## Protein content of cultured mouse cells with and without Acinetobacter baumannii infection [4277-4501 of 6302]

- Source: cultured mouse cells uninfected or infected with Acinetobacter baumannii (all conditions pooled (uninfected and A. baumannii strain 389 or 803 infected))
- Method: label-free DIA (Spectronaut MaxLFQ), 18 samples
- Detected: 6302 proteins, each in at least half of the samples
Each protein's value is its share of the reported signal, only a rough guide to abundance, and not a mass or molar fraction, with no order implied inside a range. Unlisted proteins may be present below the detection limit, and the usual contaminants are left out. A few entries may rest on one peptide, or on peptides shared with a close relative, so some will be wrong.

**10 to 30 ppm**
- ATP-binding cassette sub-family C member 4 (Abcc4)
- Broad substrate specificity ATP-binding cassette transporter ABCG2 (Abcg2)
- Peroxisomal acyl-coenzyme A oxidase 1 (Acox1)
- Actin-related protein 5 (Actr5)
- Adhesion G protein-coupled receptor E1 (Adgre1)
- Adhesion G-protein coupled receptor V1 (Adgrv1)
- Adipose-secreted signaling protein (Adissp)
- Apoptosis-enhancing nuclease (Aen)
- Arf-GAP with GTPase, ANK repeat and PH domain-containing protein 3 (Agap3)
- Arf-GAP domain and FG repeat-containing protein 2 (Agfg2)
- Ferroptosis suppressor protein 1 (Aifm2)
- A-kinase anchor protein 9 (Akap9)
- Proline-rich AKT1 substrate 1 (Akt1s1)
- Delta-1-pyrroline-5-carboxylate dehydrogenase, mitochondrial (Aldh4a1)
- Anaphase-promoting complex subunit 2 (Anapc2)
- Anaphase-promoting complex subunit 4 (Anapc4)
- Ankyrin repeat domain-containing protein 54 (Ankrd54)
- Adenine nucleotide translocase lysine N-methyltransferase (Antkmt)
- AP-1 complex subunit sigma-3 (Ap1s3)
- AP-4 complex subunit beta-1 (Ap4b1)
- AP-5 complex subunit beta-1 (Ap5b1)
- DCC-interacting protein 13-alpha (Appl1)
- Actin-related protein 2/3 complex subunit 1A (Arpc1a)
- Ankyrin repeat and SOCS box protein 6 (Asb6)
- Autophagy-related protein 13 (Atg13)
- Autophagy-related protein 9A (Atg9a)
- ATP synthase mitochondrial F1 complex assembly factor 2 (Atpaf2)
- Golgi-resident adenosine 3',5'-bisphosphate 3'-phosphatase (Bpnt2)
- Bromodomain-containing protein 3 (Brd3)
- Peregrin (Brpf1)
- Bone marrow stromal antigen 2 (Bst2)
- BUD13 homolog (Bud13)
- CD82 antigen (Cd82)
- T-lymphocyte activation antigen CD86 (Cd86)
- CDC42 small effector protein 1 (Cdc42se1)
- Centromere protein E (Cenpe)
- Centrosomal protein of 131 kDa (Cep131)
- Cilia- and flagella-associated protein 36 (Cfap36)
- Cofilin-2 (Cfl2)
- Charged multivesicular body protein 7 (Chmp7)
- Carbohydrate sulfotransferase 14 (Chst14)
- Chromosome transmission fidelity protein 18 homolog (Chtf18)
- Protein CIP2A (Cip2a)
- Cyclin-dependent kinases regulatory subunit 2 (Cks2)
- Dual specificity protein kinase CLK3 (Clk3)
- Protein CLN8 (Cln8)
- Conserved oligomeric Golgi complex subunit 1 (Cog1)
- Cytochrome c oxidase subunit 7A2-like, mitochondrial (Cox7a2l)
- Peroxisomal carnitine O-octanoyltransferase (Crot)
- Ketimine reductase mu-crystallin (Crym)
- CTD nuclear envelope phosphatase 1 (Ctdnep1)
- CTD small phosphatase-like protein 2 (Ctdspl2)
- Cytoplasmic FMR1-interacting protein 2 (Cyfip2)
- Probable ATP-dependent RNA helicase DDX28 (Ddx28)
- ATP-dependent RNA helicase DDX50 (Ddx50)
- Short-chain dehydrogenase/reductase 3 (Dhrs3)
- ATP-dependent RNA helicase DHX33 (Dhx33)
- RNA helicase (Dhx35)
- Death-inducer obliterator 1 (Dido1)
- Divergent protein kinase domain 2A (Dipk2a)
- DNA methyltransferase 1-associated protein 1 (Dmap1)
- Deoxynucleotidyltransferase terminal-interacting protein 1 (Dnttip1)
- D-aminoacyl-tRNA deacylase 2 (Dtd2)
- Segment polarity protein dishevelled homolog DVL-2 (Dvl2)
- Dymeclin (Dym)
- Nondiscriminating glutamyl-tRNA synthetase EARS2, mitochondrial (Ears2)
- Gamma-enolase (Eno2)
- Endoplasmic reticulum-Golgi intermediate compartment protein 3 (Ergic3)
- Nuclease EXOG, mitochondrial (Exog)
- Protein FAM177A1 (Fam177a1)
- Protein FAM76B (Fam76b)
- Fanconi anemia group I protein homolog (Fanci)
- F-box/LRR-repeat protein 20 (Fbxl20)
- Fibronectin (Fn1)
- Formin-binding protein 4 (Fnbp4)
- Fibronectin type-III domain-containing protein 3A (Fndc3a)
- Galactocerebrosidase (Galc)
- Guanylate-binding protein 1 (Gbp1)
- Intron Large complex component GCFC2 (Gcfc2)
- Ganglioside-induced differentiation-associated protein 2 (Gdap2)
- Gem (Nuclear organelle) associated protein 4 (Gemin4)
- Glomulin (Glmn)
- Glycerol-3-phosphate acyltransferase 3 (Gpat3)
- Protein Aster-B (Gramd1b)
- Protein C10 (Grcc10)
- Helicase-like transcription factor (Hltf)
- BLOC-2 complex member HPS3 (Hps3)
- BLOC-2 complex member HPS5 (Hps5)
- Inactive hydroxysteroid dehydrogenase-like protein 1 (Hsdl1)
- DNA-binding protein Ikaros (Ikzf1)
- Inner centromere protein (Incenp)
- Integrator complex subunit 10 (Ints10)
- Integrator complex subunit 8 (Ints8)
- Kinesin family member 13B (Kif13b)
- Protein KRI1 homolog (Kri1)
- Ragulator complex protein LAMTOR4 (Lamtor4)
- Ragulator complex protein LAMTOR5 (Lamtor5)
- Probable leucine--tRNA ligase, mitochondrial (Lars2)
- Lipoyl synthase, mitochondrial (Lias)
- Protein LLP homolog (Llph)
- Leucine-rich repeat-containing protein 20 (Lrrc20)
- Protein LSM14 homolog B (Lsm14b)
- Lymphocyte antigen 86 (Ly86)
- Methylcrotonoyl-CoA carboxylase beta chain, mitochondrial (Mccc2)
- Germinal-center associated nuclear protein (Mcm3ap)
- Mediator of RNA polymerase II transcription subunit 1 (Med1)
- Mediator of RNA polymerase II transcription subunit 13 (Med13)
- Meteorin-like protein (Metrnl)
- Microfibrillar-associated protein 1A (Mfap1a/Mfap1b)
- Mitochondrial fission factor (Mff)
- Alpha-1,6-mannosylglycoprotein 6-beta-N-acetylglucosaminyltransferase A (Mgat5)
- Calcium uptake protein 2, mitochondrial (Micu2)
- Protein MIX23 (Mix23)
- Molybdenum cofactor sulfurase (Mocos)
- M-phase phosphoprotein 6 (Mphosph6)
- Large ribosomal subunit protein uL30m (Mrpl30)
- RNA-binding protein Musashi homolog 2 (Msi2)
- Mevalonate kinase (Mvk)
- NADH dehydrogenase [ubiquinone] 1 alpha subcomplex assembly factor 3 (Ndufaf3)
- Protein arginine methyltransferase NDUFAF7, mitochondrial (Ndufaf7)
- Nuclear transcription factor, X-box binding-like 1 (Nfxl1)
- Nucleoside diphosphate kinase, mitochondrial (Nme4)
- Nitric oxide synthase, inducible (Nos2)
- Neurogenic locus notch homolog protein 2 (Notch2)
- Protein NPAT (Npat)
- Glucocorticoid receptor (Nr3c1)
- Kinetochore-associated protein NSL1 homolog (Nsl1)
- E3 SUMO-protein ligase NSE2 (Nsmce2)
- ADP-ribose pyrophosphatase, mitochondrial (Nudt9)
- N-glycosylase/DNA lyase (Ogg1)
- Origin recognition complex subunit 2 (Orc2)
- Mitochondrial inner membrane protein OXA1L (Oxa1l)
- PAN2-PAN3 deadenylation complex subunit Pan3 (Pan3)
- Pantothenate kinase 2, mitochondrial (Pank2)
- Protein-L-isoaspartate O-methyltransferase domain-containing protein 2 (Pcmtd2)
- 3-phosphoinositide-dependent protein kinase 1 (Pdpk1)
- Protein pelota homolog (Pelo)
- Peroxisomal membrane protein PEX16 (Pex16)
- GPI inositol-deacylase (Pgap1)
- PH-interacting protein (Phip)
- PITH domain-containing protein 1 (Pithd1)
- Pleckstrin homology domain-containing family O member 1 (Plekho1)
- DNA-directed RNA polymerase II subunit RPB4 (Polr2d)
- DNA-directed RNA polymerases I, II, and III subunit RPABC4 (Polr2k)
- DNA-directed RNA polymerase III subunit RPC2 (Polr3b)
- POU domain, class 2, transcription factor 1 (Pou2f1)
- Inactive tyrosine-protein kinase PRAG1 (Prag1)
- cAMP-dependent protein kinase type II-beta regulatory subunit (Prkar2b)
- cAMP-dependent protein kinase catalytic subunit PRKX (Prkx)
- Proline-rich protein 11 (Prr11)
- Proteasome assembly chaperone 4 (Psmg4)
- Tyrosine-protein phosphatase non-receptor type 9 (Ptpn9)
- tRNA pseudouridine synthase Pus10 (Pus10)
- UPF0488 protein C8orf33 homolog (Q3U6N9)
- Glutamyl-tRNA(Gln) amidotransferase subunit A, mitochondrial (Qrsl1)
- Geranylgeranyl transferase type-2 subunit beta (Rabggtb)
- Ras association domain-containing protein 5 (Rassf5)
- Probable RNA-binding protein 19 (Rbm19)
- RNA-binding protein 33 (Rbm33)
- RNA-binding protein 38 (Rbm38)
- E3 ubiquitin-protein ligase RBX1 (Rbx1)
- RAB11-binding protein RELCH (Relch)
- Reticulophagy regulator 2 (Retreg2)
- Ral guanine nucleotide dissociation stimulator-like 3 (Rgl3)
- RILP-like protein 2 (Rilpl2)
- Ribosomal oxygenase 1 (Riox1)
- RING finger protein 214 (Rnf214)
- RNA polymerase II-associated protein 1 (Rpap1)
- Ribosomal protein S6 kinase alpha-5 (Rps6ka5)
- RING1 and YY1-binding protein (Rybp)
- Lathosterol oxidase (Sc5d)
- Protein-associating with the carboxyl-terminal domain of ezrin (Scyl3)
- Epimerase family protein SDR39U1 (Sdr39u1)
- Serine hydrolase-like protein (Serhl)
- Swi5-dependent recombination DNA repair protein 1 homolog (Sfr1)
- Shiftless antiviral inhibitor of ribosomal frameshifting protein homolog (Shfl)
- NAD-dependent protein deacetylase sirtuin-1 (Sirt1)
- NAD-dependent protein deacylase sirtuin-5, mitochondrial (Sirt5)
- Proton-coupled zinc antiporter SLC30A1 (Slc30a1)
- Large neutral amino acids transporter small subunit 1 (Slc7a5)
- Y+L amino acid transporter 2 (Slc7a6)
- Spermatogenesis-associated protein 13 (Spata13)
- Kinetochore protein Spc24 (Spc24)
- StAR-related lipid transfer protein 8 (Stard8)
- SURP and G-patch domain-containing protein 1 (Sugp1)
- Synaptophysin-like protein (Sypl)
- TRAF family member-associated NF-kappa-B activator (Tank)
- TBC domain-containing protein kinase-like protein (Tbck)
- F-box-like/WD repeat-containing protein TBL1X (Tbl1x)
- Transcription elongation factor, mitochondrial (Tefm)
- Mitochondrial import inner membrane translocase subunit Tim8 B (Timm8b)
- Transmembrane protein 131 (Tmem131)
- Cell cycle control protein 50A (Tmem30a)
- Transmembrane protein 70, mitochondrial (Tmem70)
- Transmembrane protein 9B (Tmem9b)
- Transmembrane protein with metallophosphoesterase domain (Tmppe)
- Protein O-mannosyl-transferase TMTC3 (Tmtc3)
- Torsin-2A (Tor2a)
- Trafficking protein particle complex subunit 6A (Trappc6a)
- tRNA (adenine(58)-N(1))-methyltransferase catalytic subunit TRMT61A (Trmt61a)
- tRNA-splicing endonuclease subunit Sen54 (Tsen54)
- Thiosulfate sulfurtransferase/rhodanese-like domain-containing protein 3 (Tstd3)
- Tetratricopeptide repeat domain 13 (Ttc13)
- Tetratricopeptide repeat protein 38 (Ttc38)
- Tubby-related protein 3 (Tulp3)
- tRNA wybutosine-synthesizing protein 5 (Tyw5)
- Ubiquitin-conjugating enzyme E2 variant 3 (Uevld)
- Ubiquinol-cytochrome c reductase complex assembly factor 4 (Uqcc4)
- Nucleolar pre-ribosomal-associated protein 1 (Urb1)
- Upstream stimulatory factor 1 (Usf1)
- Ubiquitin carboxyl-terminal hydrolase 32 (Usp32)
- Probable U3 small nucleolar RNA-associated protein 11 (Utp11)
- Vesicle-associated membrane protein 2 (Vamp2)
- Valine--tRNA ligase, mitochondrial (Vars2)
- Intermembrane lipid transfer protein VPS13B (Vps13b)
- WD repeat and FYVE domain-containing protein 3 (Wdfy3)
- WD repeat-containing protein 37 (Wdr37)
- WW domain-containing oxidoreductase (Wwox)
- XIAP-associated factor 1 (Xaf1)
- Xylosyltransferase 2 (Xylt2)
- Splicing factor YJU2 (Yju2)
- Zinc finger and BTB domain-containing protein 7A (Zbtb7a)
- AN1-type zinc finger protein 6 (Zfand6)
- DBIRD complex subunit ZNF326 (Znf326)
- Zinc finger ZZ-type and EF-hand domain-containing protein 1 (Zzef1)